**Protein content of parental human NUGC-4 gastric cancer cells (rows 1–211 of 2324)**

NUGC-4 is a human gastric cancer cell line derived from a signet ring cell adenocarcinoma. Whole cultured cells were profiled by label-free proteomics as the parental control in a study of the scaffold protein IQGAP1.

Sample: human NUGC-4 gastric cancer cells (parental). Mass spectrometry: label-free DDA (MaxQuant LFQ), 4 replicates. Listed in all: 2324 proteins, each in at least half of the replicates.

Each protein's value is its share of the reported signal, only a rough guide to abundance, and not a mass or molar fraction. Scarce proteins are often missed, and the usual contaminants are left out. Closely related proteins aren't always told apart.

| Rank | Symbol | Protein name | Share (%) | Found in |
| --- | --- | --- | --- | --- |
| 1 | KRT8 | Keratin, type II cytoskeletal 8 | 5.6 | 4/4 |
| 2 | KRT18 | Keratin, type I cytoskeletal 18 | 2.7 | 4/4 |
| 3 | KRT19 | Keratin, type I cytoskeletal 19 | 1.7 | 4/4 |
| 4 | ATP5F1A | ATP synthase F(1) complex subunit alpha, mitochondrial | 1.5 | 4/4 |
| 5 | ATP5F1B | ATP synthase F(1) complex subunit beta, mitochondrial | 1.4 | 4/4 |
| 6 | HSPA5 | Endoplasmic reticulum chaperone BiP | 1.4 | 4/4 |
| 7 | PLEC | Plectin | 1.3 | 4/4 |
| 8 | EEF1A1/EEF1A1P5 | Elongation factor 1-alpha 1 | 1.2 | 4/4 |
| 9 | ANXA2/ANXA2P2 | Annexin A2 | 1.1 | 4/4 |
| 10 | ACTG1 | Actin, cytoplasmic 2 | 1.1 | 4/4 |
| 11 | AHNAK | Neuroblast differentiation-associated protein AHNAK | 1.1 | 4/4 |
| 12 | AGR2 | Anterior gradient protein 2 homolog | 1.1 | 4/4 |
| 13 | PRDX1 | Peroxiredoxin-1 | 1 | 4/4 |
| 14 | PDIA3 | Protein disulfide-isomerase A3 | 0.99 | 4/4 |
| 15 | HSPD1 | 60 kDa heat shock protein, mitochondrial | 0.95 | 4/4 |
| 16 | PPIB | Peptidyl-prolyl cis-trans isomerase B | 0.94 | 4/4 |
| 17 | RPN1 | Dolichyl-diphosphooligosaccharide--protein glycosyltransferase subunit 1 | 0.89 | 4/4 |
| 18 | VDAC1 | Non-selective voltage-gated ion channel VDAC1 | 0.79 | 4/4 |
| 19 | P4HB | Protein disulfide-isomerase | 0.76 | 4/4 |
| 20 | HSPE1 | 10 kDa heat shock protein, mitochondrial | 0.71 | 4/4 |
| 21 | FASN | Fatty acid synthase | 0.69 | 4/4 |
| 22 | H4C1 | Histone H4 | 0.67 | 4/4 |
| 23 | SLC25A6 | ADP/ATP translocase 3 | 0.6 | 4/4 |
| 24 | ATP2A2 | Sarcoplasmic/endoplasmic reticulum calcium ATPase 2 | 0.6 | 4/4 |
| 25 | PHB2 | Prohibitin-2 | 0.58 | 4/4 |
| 26 | ATP1A1 | Sodium/potassium-transporting ATPase subunit alpha-1 | 0.55 | 4/4 |
| 27 | MDH2 | Malate dehydrogenase, mitochondrial | 0.55 | 4/4 |
| 28 | PPIA | Peptidyl-prolyl cis-trans isomerase A | 0.55 | 4/4 |
| 29 | RPN2 | Dolichyl-diphosphooligosaccharide--protein glycosyltransferase subunit 2 | 0.53 | 4/4 |
| 30 | TUFM | Elongation factor Tu, mitochondrial | 0.53 | 4/4 |
| 31 | HSPA8 | Heat shock cognate 71 kDa protein | 0.52 | 4/4 |
| 32 | HSP90B1 | Endoplasmin | 0.51 | 4/4 |
| 33 | ENO1 | Alpha-enolase | 0.5 | 4/4 |
| 34 | CANX | Calnexin | 0.46 | 4/4 |
| 35 | UGT1A6 | UDP-glucuronosyltransferase 1A6 | 0.46 | 4/4 |
| 36 | MYH9 | Myosin-9 | 0.45 | 4/4 |
| 37 | GOT2 | Aspartate aminotransferase, mitochondrial | 0.43 | 4/4 |
| 38 | LRRC59 | Leucine-rich repeat-containing protein 59 | 0.43 | 4/4 |
| 39 | PHB1 | Prohibitin 1 | 0.42 | 4/4 |
| 40 | HSP90AB1 | Heat shock protein HSP 90-beta | 0.41 | 4/4 |
| 41 | MGST1 | Microsomal glutathione S-transferase 1 | 0.4 | 4/4 |
| 42 | ITGB4 | Integrin beta-4 | 0.37 | 4/4 |
| 43 | DDOST | Dolichyl-diphosphooligosaccharide--protein glycosyltransferase 48 kDa subunit | 0.36 | 4/4 |
| 44 | LMNA | Prelamin-A/C | 0.35 | 4/4 |
| 45 | EEF1G | Elongation factor 1-gamma | 0.35 | 4/4 |
| 46 | PDIA6 | Protein disulfide-isomerase A6 | 0.34 | 4/4 |
| 47 | H2AC6/H2AC25/H2AC4 | Histone H2A type 1-C | 0.33 | 4/4 |
| 48 | SLC25A5 | ADP/ATP translocase 2 | 0.33 | 4/4 |
| 49 | TUBA1B | Tubulin alpha-1B chain | 0.32 | 4/4 |
| 50 | SPTBN1 | Spectrin beta chain, non-erythrocytic 1 | 0.32 | 4/4 |
| 51 | RRBP1 | Ribosome-binding protein 1 | 0.31 | 4/4 |
| 52 | EEF2 | Elongation factor 2 | 0.31 | 4/4 |
| 53 | ATP5PO | ATP synthase peripheral stalk subunit OSCP, mitochondrial | 0.31 | 4/4 |
| 54 | TUBB4B | Tubulin beta-4B chain | 0.3 | 4/4 |
| 55 | IMMT | MICOS complex subunit MIC60 | 0.3 | 4/4 |
| 56 | PDIA4 | Protein disulfide-isomerase A4 | 0.29 | 4/4 |
| 57 | SERPINH1 | Serpin H1 | 0.29 | 4/4 |
| 58 | ALDH3A2 | Aldehyde dehydrogenase family 3 member A2 | 0.27 | 4/4 |
| 59 | CLTC | Clathrin heavy chain 1 | 0.27 | 4/4 |
| 60 | HSD17B2 | 17-beta-hydroxysteroid dehydrogenase type 2 | 0.27 | 4/4 |
| 61 | PKM | Pyruvate kinase PKM | 0.27 | 4/4 |
| 62 | BCAP31 | B-cell receptor-associated protein 31 | 0.26 | 4/4 |
| 63 | HSPA9 | Stress-70 protein, mitochondrial | 0.26 | 4/4 |
| 64 | VDAC2 | Non-selective voltage-gated ion channel VDAC2 | 0.25 | 4/4 |
| 65 | HSD17B4 | Peroxisomal multifunctional enzyme type 2 | 0.25 | 4/4 |
| 66 | ACSL3 | Fatty acid CoA ligase Acsl3 | 0.25 | 4/4 |
| 67 | LRPPRC | Leucine-rich PPR motif-containing protein, mitochondrial | 0.25 | 4/4 |
| 68 | LCN2 | Neutrophil gelatinase-associated lipocalin | 0.24 | 4/4 |
| 69 | GANAB | Neutral alpha-glucosidase AB | 0.24 | 4/4 |
| 70 | HADHA | Trifunctional enzyme subunit alpha, mitochondrial | 0.24 | 4/4 |
| 71 | VDAC3 | Non-selective voltage-gated ion channel VDAC3 | 0.23 | 4/4 |
| 72 | DYNC1H1 | Cytoplasmic dynein 1 heavy chain 1 | 0.23 | 4/4 |
| 73 | CA2 | Carbonic anhydrase 2 | 0.22 | 4/4 |
| 74 | RPL7 | Large ribosomal subunit protein uL30 | 0.22 | 4/4 |
| 75 | GAPDH | Glyceraldehyde-3-phosphate dehydrogenase | 0.22 | 4/4 |
| 76 | CCDC47 | PAT complex subunit CCDC47 | 0.22 | 4/4 |
| 77 | LGALS4 | Galectin-4 | 0.21 | 4/4 |
| 78 | EIF4A1 | Eukaryotic initiation factor 4A-I | 0.21 | 4/4 |
| 79 | H2BC21/H2BC3/H2BC17/… | Histone H2B type 2-E | 0.21 | 4/4 |
| 80 | TFRC | Transferrin receptor protein 1 | 0.21 | 4/4 |
| 81 | RAB10 | Ras-related protein Rab-10 | 0.21 | 4/4 |
| 82 | RPS27A/UBC | Ubiquitin-ribosomal protein eS31 fusion protein | 0.21 | 4/4 |
| 83 | ALDOA | Fructose-bisphosphate aldolase A | 0.21 | 4/4 |
| 84 | ANXA4 | Annexin A4 | 0.2 | 4/4 |
| 85 | SCP2 | Sterol carrier protein 2 | 0.2 | 4/4 |
| 86 | ASPH | Aspartyl/asparaginyl beta-hydroxylase | 0.2 | 4/4 |
| 87 | HSD17B12 | Very-long-chain 3-oxoacyl-CoA reductase | 0.2 | 4/4 |
| 88 | SPTAN1 | Spectrin alpha chain, non-erythrocytic 1 | 0.2 | 4/4 |
| 89 | TOMM70 | Mitochondrial import receptor subunit TOM70 | 0.2 | 4/4 |
| 90 | ATP5PB | ATP synthase peripheral stalk subunit b, mitochondrial | 0.19 | 4/4 |
| 91 | RPL7A | Large ribosomal subunit protein eL8 | 0.19 | 4/4 |
| 92 | ACOX1 | Peroxisomal acyl-coenzyme A oxidase 1 | 0.19 | 4/4 |
| 93 | RPLP0 | Large ribosomal subunit protein uL10 | 0.19 | 4/4 |
| 94 | SEPTIN9 | Septin-9 | 0.19 | 4/4 |
| 95 | MTCH2 | Mitochondrial carrier homolog 2 | 0.19 | 4/4 |
| 96 | SLC25A3 | Solute carrier family 25 member 3 | 0.19 | 4/4 |
| 97 | RPL4 | Large ribosomal subunit protein uL4 | 0.18 | 4/4 |
| 98 | HSP90AA1 | Heat shock protein HSP 90-alpha | 0.18 | 4/4 |
| 99 | SRPRB | Signal recognition particle receptor subunit beta | 0.18 | 4/4 |
| 100 | SEPTIN11 | Septin-11 | 0.18 | 4/4 |
| 101 | UQCRC2 | Cytochrome b-c1 complex subunit 2, mitochondrial | 0.18 | 4/4 |
| 102 | ERP29 | Endoplasmic reticulum resident protein 29 | 0.18 | 4/4 |
| 103 | AK2 | Adenylate kinase 2, mitochondrial | 0.17 | 4/4 |
| 104 | HMGB1 | High mobility group protein B1 | 0.16 | 4/4 |
| 105 | LETM1 | Mitochondrial proton/calcium exchanger protein | 0.16 | 4/4 |
| 106 | RAB6A | Ras-related protein Rab-6A | 0.16 | 4/4 |
| 107 | NME2/NME1 | Nucleoside diphosphate kinase B | 0.16 | 4/4 |
| 108 | ATP5F1C | ATP synthase F(1) complex subunit gamma, mitochondrial | 0.16 | 4/4 |
| 109 | EEF1D | Elongation factor 1-delta | 0.16 | 4/4 |
| 110 | RPL10A | Large ribosomal subunit protein uL1 | 0.16 | 4/4 |
| 111 | RPL6 | Large ribosomal subunit protein eL6 | 0.16 | 4/4 |
| 112 | ESYT1 | Extended synaptotagmin-1 | 0.16 | 4/4 |
| 113 | TMED10 | Transmembrane emp24 domain-containing protein 10 | 0.15 | 4/4 |
| 114 | KRT7 | Keratin, type II cytoskeletal 7 | 0.15 | 4/4 |
| 115 | TRAP1 | Heat shock protein 75 kDa, mitochondrial | 0.15 | 4/4 |
| 116 | RACK1 | Small ribosomal subunit protein RACK1 | 0.15 | 4/4 |
| 117 | RAB7A | Ras-related protein Rab-7a | 0.15 | 4/4 |
| 118 | CFL1 | Cofilin-1 | 0.14 | 4/4 |
| 119 | STOML2 | Stomatin-like protein 2, mitochondrial | 0.14 | 4/4 |
| 120 | HYOU1 | Hypoxia up-regulated protein 1 | 0.14 | 4/4 |
| 121 | EPPK1 | Epiplakin | 0.14 | 4/4 |
| 122 | PTRH2 | Peptidyl-tRNA hydrolase 2, mitochondrial | 0.14 | 4/4 |
| 123 | COX4I1 | Cytochrome c oxidase subunit 4 isoform 1, mitochondrial | 0.14 | 4/4 |
| 124 | SND1 | Staphylococcal nuclease domain-containing protein 1 | 0.14 | 4/4 |
| 125 | H3C15 | Histone H3.2 | 0.14 | 4/4 |
| 126 | RPL3 | Large ribosomal subunit protein uL3 | 0.14 | 4/4 |
| 127 | RAB14 | Ras-related protein Rab-14 | 0.14 | 4/4 |
| 128 | CALR | Calreticulin | 0.14 | 4/4 |
| 129 | RPL12 | Large ribosomal subunit protein uL11 | 0.14 | 4/4 |
| 130 | RPL27 | Large ribosomal subunit protein eL27 | 0.14 | 4/4 |
| 131 | RPL18 | Large ribosomal subunit protein eL18 | 0.14 | 4/4 |
| 132 | MTDH | Protein LYRIC | 0.14 | 4/4 |
| 133 | NNT | NAD(P) transhydrogenase, mitochondrial | 0.13 | 4/4 |
| 134 | ACAA1 | 3-ketoacyl-CoA thiolase, peroxisomal | 0.13 | 4/4 |
| 135 | H2BC14/H2BC15/H2BC9/… | Histone H2B type 1-M | 0.13 | 4/4 |
| 136 | HMOX2 | Heme oxygenase 2 | 0.13 | 4/4 |
| 137 | PDCD6IP | Programmed cell death 6-interacting protein | 0.13 | 4/4 |
| 138 | AKR1B10 | Aldo-keto reductase family 1 member B10 | 0.13 | 4/4 |
| 139 | GSR | Glutathione reductase, mitochondrial | 0.13 | 4/4 |
| 140 | VAPA | Vesicle-associated membrane protein-associated protein A | 0.13 | 4/4 |
| 141 | SEPTIN2 | Septin-2 | 0.13 | 4/4 |
| 142 | GPI | Glucose-6-phosphate isomerase | 0.13 | 4/4 |
| 143 | ATP1B1 | Sodium/potassium-transporting ATPase subunit beta-1 | 0.13 | 4/4 |
| 144 | EEA1 | Early endosome antigen 1 | 0.13 | 4/4 |
| 145 | RAB1A | Ras-related protein Rab-1A | 0.13 | 4/4 |
| 146 | RAB11B | Ras-related protein Rab-11B | 0.13 | 4/4 |
| 147 | SLC25A22 | Mitochondrial glutamate carrier 1 | 0.13 | 4/4 |
| 148 | KTN1 | Kinectin | 0.12 | 4/4 |
| 149 | UQCRC1 | Cytochrome b-c1 complex subunit 1, mitochondrial | 0.12 | 4/4 |
| 150 | ACSL5 | Long-chain-fatty-acid--CoA ligase 5 | 0.12 | 4/4 |
| 151 | RAB5C | Ras-related protein Rab-5C | 0.12 | 4/4 |
| 152 | GCN1 | Stalled ribosome sensor GCN1 | 0.12 | 4/4 |
| 153 | PGK1 | Phosphoglycerate kinase 1 | 0.12 | 4/4 |
| 154 | ABCD3 | ATP-binding cassette sub-family D member 3 | 0.11 | 4/4 |
| 155 | TMEM43 | Transmembrane protein 43 | 0.11 | 4/4 |
| 156 | SHMT2 | Serine hydroxymethyltransferase, mitochondrial | 0.11 | 4/4 |
| 157 | ACADVL | Very long-chain specific acyl-CoA dehydrogenase, mitochondrial | 0.11 | 4/4 |
| 158 | ANPEP | Aminopeptidase N | 0.11 | 4/4 |
| 159 | SQOR | Sulfide:quinone oxidoreductase, mitochondrial | 0.11 | 4/4 |
| 160 | UQCRB | Cytochrome b-c1 complex subunit 7 | 0.11 | 4/4 |
| 161 | RPL14 | Large ribosomal subunit protein eL14 | 0.11 | 4/4 |
| 162 | CYCS | Cytochrome c | 0.11 | 4/4 |
| 163 | CCT2 | T-complex protein 1 subunit beta | 0.11 | 4/4 |
| 164 | NOMO2/NOMO3/NOMO1 | BOS complex subunit NOMO2 | 0.11 | 4/4 |
| 165 | HADHB | Trifunctional enzyme subunit beta, mitochondrial | 0.11 | 4/4 |
| 166 | TMED9 | Transmembrane emp24 domain-containing protein 9 | 0.11 | 4/4 |
| 167 | ARF4 | ADP-ribosylation factor 4 | 0.11 | 4/4 |
| 168 | TKT | Transketolase | 0.11 | 4/4 |
| 169 | TST | Thiosulfate sulfurtransferase | 0.11 | 4/4 |
| 170 | LDHA | L-lactate dehydrogenase A chain | 0.1 | 4/4 |
| 171 | RPS3 | Small ribosomal subunit protein uS3 | 0.1 | 4/4 |
| 172 | SEPTIN7 | Septin-7 | 0.1 | 4/4 |
| 173 | RPL8 | Large ribosomal subunit protein uL2 | 0.1 | 4/4 |
| 174 | PYCR1 | Pyrroline-5-carboxylate reductase 1, mitochondrial | 0.1 | 4/4 |
| 175 | RPL13 | Large ribosomal subunit protein eL13 | 0.1 | 4/4 |
| 176 | PA2G4 | Proliferation-associated protein 2G4 | 0.1 | 4/4 |
| 177 | GSTP1 | Glutathione S-transferase P | 0.1 | 4/4 |
| 178 | B4DLN1 | Mitochondrial dicarboxylate carrier | 0.1 | 4/4 |
| 179 | HSPA1B/HSPA1A | Heat shock 70 kDa protein 1B | 0.1 | 4/4 |
| 180 | SLC25A13 | Electrogenic aspartate/glutamate antiporter SLC25A13, mitochondrial | 0.1 | 4/4 |
| 181 | ACAD9 | Complex I assembly factor ACAD9, mitochondrial | 0.098 | 4/4 |
| 182 | GLUD1/GLUD2 | Glutamate dehydrogenase 1, mitochondrial | 0.098 | 4/4 |
| 183 | YWHAZ | 14-3-3 protein zeta/delta | 0.098 | 4/4 |
| 184 | CPT1A | Carnitine O-palmitoyltransferase 1, liver isoform | 0.097 | 4/4 |
| 185 | TLN1 | Talin-1 | 0.097 | 4/4 |
| 186 | EMC1 | ER membrane protein complex subunit 1 | 0.096 | 4/4 |
| 187 | RAP1B/RAP1BL | Ras-related protein Rap-1b | 0.096 | 4/4 |
| 188 | HNRNPK | Heterogeneous nuclear ribonucleoprotein K | 0.096 | 4/4 |
| 189 | FAM162A | Protein FAM162A | 0.096 | 4/4 |
| 190 | LYZ | Lysozyme C | 0.096 | 4/4 |
| 191 | CYC1 | Cytochrome c1, heme protein, mitochondrial | 0.096 | 4/4 |
| 192 | LMAN1 | Protein ERGIC-53 | 0.095 | 4/4 |
| 193 | RAN | GTP-binding nuclear protein Ran | 0.095 | 4/4 |
| 194 | CS | Citrate synthase, mitochondrial | 0.094 | 4/4 |
| 195 | RPL17 | Large ribosomal subunit protein uL22 | 0.094 | 4/4 |
| 196 | CCT4 | T-complex protein 1 subunit delta | 0.093 | 4/4 |
| 197 | TMT1B | Thiol S-methyltransferase TMT1B | 0.093 | 4/4 |
| 198 | STT3A | Dolichyl-diphosphooligosaccharide--protein glycosyltransferase subunit STT3A | 0.092 | 4/4 |
| 199 | PUF60 | Poly(U)-binding-splicing factor PUF60 | 0.091 | 3/4 |
| 200 | ATAD3B | ATPase family AAA domain-containing protein 3B | 0.091 | 4/4 |
| 201 | DNAJC3 | DnaJ homolog subfamily C member 3 | 0.091 | 4/4 |
| 202 | ITPR3 | Inositol 1,4,5-trisphosphate-gated calcium channel ITPR3 | 0.091 | 4/4 |
| 203 | OPA1 | Dynamin-like GTPase OPA1, mitochondrial | 0.091 | 4/4 |
| 204 | COPA | Coatomer subunit alpha | 0.09 | 4/4 |
| 205 | EZR | Ezrin | 0.09 | 4/4 |
| 206 | ILVBL | 2-hydroxyacyl-CoA lyase 2 | 0.09 | 4/4 |
| 207 | ATP13A1 | Endoplasmic reticulum transmembrane helix translocase | 0.089 | 4/4 |
| 208 | VIL1 | Villin-1 | 0.089 | 4/4 |
| 209 | ITGA6 | Integrin alpha-6 | 0.089 | 4/4 |
| 210 | EPHX1 | Epoxide hydrolase 1 | 0.089 | 4/4 |
| 211 | SLC3A2 | Amino acid transporter heavy chain SLC3A2 | 0.089 | 4/4 |

Keratins 8, 18 and 19 are the most abundant proteins, consistent with an epithelial carcinoma. AGR2 and the drug-conjugating enzymes UGT1A6 and MGST1 also rank highly. Mitochondrial ATP synthase subunits and chaperones, and ER folding proteins, are prominent.